== CPNE1 (Uncharacterized protein), Sus scrofa ==

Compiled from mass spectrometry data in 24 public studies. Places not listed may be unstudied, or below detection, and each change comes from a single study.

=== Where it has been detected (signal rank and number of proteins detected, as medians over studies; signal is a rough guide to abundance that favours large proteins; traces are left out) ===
* peripheral blood mononuclear cells: #370 of 2800 (1 study)
* pancreatic ductal organoids: #960 of 8300 (1 study)
* pituitary gland: #920 of 6400 (1 study)
* artery: #570 of 2100 (1 study)
* IPEC-J2 cells: #590 of 2000 (1 study)
* small intestine submucosa: #480 of 1300 (1 study)
* bladder urothelium: #300 of 490 (1 study)
* lung: #1000 of 4200 (2 studies, 770 to 1200)
* lung: #830 of 2800 (2 studies, 480 to 1200)
* lung lower lobe: #1100 of 3200 (1 study)
* lung upper lobe: #1100 of 2900 (1 study)
* endometrium: #1400 of 5100 (1 study)
* vocal fold: #820 of 1600 (1 study)
* breast: #980 of 2200 (1 study)
* pancreas: #1700 of 6500 (2 studies)
* left atrium: #1600 of 5200 (1 study)
* airway leukocytes: #1100 of 2400 (1 study)
* cerebral cortex: #1600 of 4600 (1 study)
* right atrium: #1700 of 5200 (1 study)
* left ventricle: #1700 of 5000 (1 study)
* IPEC-J2 cells (Sus scrofa with Salmonella enterica): #1100 of 2100 (1 study)
* anterior pituitary cells: #2000 of 6400 (1 study)
* right ventricle: #1800 of 5000 (1 study)
* caudate nucleus: #2000 of 5100 (1 study)
* granulosa cells: #1800 of 3700 (2 studies, 1700 to 1800)
* kidney: #1800 of 3300 (1 study)
* longissimus dorsi muscle: #2500 of 5100 (1 study)
* skeletal muscle: #2000 of 3000 (1 study)
* liver: #2800 of 5600 (1 study)

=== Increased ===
* longissimus dorsi muscle of small-body Lijiang pigs; 6 months vs 0 months old, small-body Lijiang pigs: 1.6x (n=3)